**PP_0913 (Imelysin-like domain-containing protein) in Pseudomonas putida [Q88PD7]**

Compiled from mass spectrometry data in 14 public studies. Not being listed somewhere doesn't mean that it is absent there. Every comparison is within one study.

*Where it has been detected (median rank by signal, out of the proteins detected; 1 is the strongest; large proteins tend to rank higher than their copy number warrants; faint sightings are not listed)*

• cultured cells [rank 210 of 2000 (14 studies, middle half 100 to 320)]

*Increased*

• engineered Pseudomonas putida KT2440 strain grown in M9 minimal medium; p-coumarate added to D-alanine and L-malate vs D-alanine and L-malate alone: 5.9-fold (n=3)
• Pseudomonas putida KT2440 strain HGL0500 cultured in M9 glucose medium; isoprenol vs no isoprenol: 1.9-fold (n=3)
• Pseudomonas putida KT2440 strain HGL0638 cultured in M9 glucose medium; isoprenol vs no isoprenol: 1.6-fold (n=3)
• Pseudomonas putida KT2440 wild-type strain cultures; acetate vs glucose as carbon source: 1.7-fold (n=3)
• cells of engineered Pseudomonas putida KT2440 strains; evolved strain LSM1 vs parental strain JE3692, both in glucose minimal medium: 2.4-fold (n=4)
• Pseudomonas putida KT2440 isoprenol-producing CRISPRi strains; CRISPRi of PP_0812, PP_1769 vs control strain: 2.5-fold (n=3)
• Pseudomonas putida KT2440 isoprenol-producing CRISPRi strains; CRISPRi of PP_0812, PP_4189 vs control strain: 2.6-fold (n=3)
• Pseudomonas putida KT2440 isoprenol-producing CRISPRi strains; CRISPRi of PP_0813, PP_0814, PP_1769 vs control strain: 3.6-fold (n=3)
• Pseudomonas putida KT2440 isoprenol-producing CRISPRi strains; CRISPRi of PP_0813, PP_0814 vs control strain: 3.2-fold (n=3)
• Pseudomonas putida KT2440 CRISPRi strains engineered for isoprenol production; CRISPRi PP_0368+PP_0437 vs control strain: 2.5-fold (n=3)
• Pseudomonas putida KT2440 CRISPRi strains engineered for isoprenol production; CRISPRi PP_0368+PP_0528+PP_0812 vs control strain: 2.5-fold (n=3)
• Pseudomonas putida KT2440 CRISPRi strains engineered for isoprenol production; CRISPRi PP_0368+PP_0751+PP_0812+PP_0815 vs control strain: 2.7-fold (n=3)
• Pseudomonas putida KT2440 CRISPRi strains engineered for isoprenol production; CRISPRi PP_0368+PP_0751+PP_0812 vs control strain: 2.3-fold (n=3); this study has 15 more such comparisons
• Pseudomonas putida KT2440 engineered strains for isoprenol production; CRISPRi array targeting PP_0368, PP_0528, PP_0751, PP_0815 vs control strain: 1.6-fold (n=3)
• rhamnolipid-producing Pseudomonas putida JAG1 (KT2440 derivative) cells grown in M9 mineral medium; acetate vs glucose as sole carbon source: 1.6-fold (n=5)
• genome-reduced Pseudomonas putida KT2440 SEM1.4 cells grown on acetate minimal medium; gacA E197K and fabB L77P double mutant vs parental strain, both grown in 100 mM acetate: 1.7-fold (n=4)

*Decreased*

• Pseudomonas putida KT2440 strain HGL0640 cultured in M9 glucose medium; isoprenol vs no isoprenol: 2.6-fold (n=3)
• Pseudomonas putida KT2440 wild-type cells carrying plasmid pTE518; 2 g/L isoprenol vs glucose: 1.5-fold (n=2)
• Pseudomonas putida KT2440 carrying an empty vector; 1 g/L isoprenol vs no isoprenol: 1.5-fold (n=4)
• Pseudomonas putida KT2440 engineered strain 2595; 24 h vs 8 h in deepwell plates: 3.2-fold (n=3)
• Pseudomonas putida KT2440 engineered strain 2595; 48 h vs 8 h in deepwell plates: 3.3-fold (n=3)
• Pseudomonas putida KT2440 engineered strain 2595; 48 h vs 8 h in tubes: 3.6-fold (n=3)
• Pseudomonas putida KT2440 CRISPRi strains engineered for isoprenol production; CRISPRi PP_0751+PP_4191 vs control strain: 1.6-fold (n=3)
• Pseudomonas putida KT2440 CRISPRi strains engineered for isoprenol production; CRISPRi PP_0751+PP_4192 vs control strain: 1.6-fold (n=3)

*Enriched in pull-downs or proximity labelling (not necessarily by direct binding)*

• Pseudomonas putida KT2440 cells labeled in situ and enriched on streptavidin; PQQ4 probe vs native PQQ: 2.7-fold (n=4)
• Pseudomonas putida KT2440 cells labeled in situ and enriched on streptavidin; PQQ6 probe vs native PQQ: 2.1-fold (n=4)
• Pseudomonas putida KT2440 cells labeled in situ and enriched on streptavidin; PQQ8 probe vs native PQQ: 2.5-fold (n=4)
• Pseudomonas putida KT2440 cells labeled in situ and enriched on streptavidin; PQQ2 probe vs native PQQ: 7.4-fold (n=4)